Gm10020 Ribosomal protein L15, Mus musculus [E9QAZ2]

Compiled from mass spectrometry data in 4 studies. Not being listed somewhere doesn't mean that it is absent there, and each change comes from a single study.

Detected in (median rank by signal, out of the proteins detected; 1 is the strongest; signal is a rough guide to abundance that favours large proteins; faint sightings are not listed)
- anterior presomitic mesoderm: #160 of 7500 (1 study)
- somites: #160 of 7500 (1 study)
- posterior presomitic mesoderm: #170 of 7400 (1 study)

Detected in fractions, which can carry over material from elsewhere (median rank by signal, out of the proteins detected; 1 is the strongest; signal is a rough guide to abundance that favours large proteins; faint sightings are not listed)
- B16-F10 cells, extracellular vesicles: #240 of 1300 (1 study)
- pancreas, soluble fraction: #640 of 4000 (1 study)

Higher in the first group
- angiotensin II infusion vs saline, in aorta segments of adult male Apoe-/- mice: 1.6× (n=48)
- angiotensin II infusion vs saline, in aorta segments of adult male Ldlr-/- mice: 2.4× (n=48)